== PAICS – Bifunctional phosphoribosylaminoimidazole carboxylase/phosphoribosylaminoimidazole succinocarboxamide synthetase, Macaca fascicularis ==

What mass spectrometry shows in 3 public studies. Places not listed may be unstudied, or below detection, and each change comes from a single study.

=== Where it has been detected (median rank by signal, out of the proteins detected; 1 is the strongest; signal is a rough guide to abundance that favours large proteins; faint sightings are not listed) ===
spinal cord	#720 of 5200 (1 study)
cerebral cortex	#1500 of 5300 (1 study)
liver	#1400 of 4300 (1 study)

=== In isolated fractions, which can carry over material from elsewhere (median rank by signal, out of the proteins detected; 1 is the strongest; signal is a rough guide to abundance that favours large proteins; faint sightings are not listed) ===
cerebral cortex, synaptosomes	#1900 of 7900 (1 study)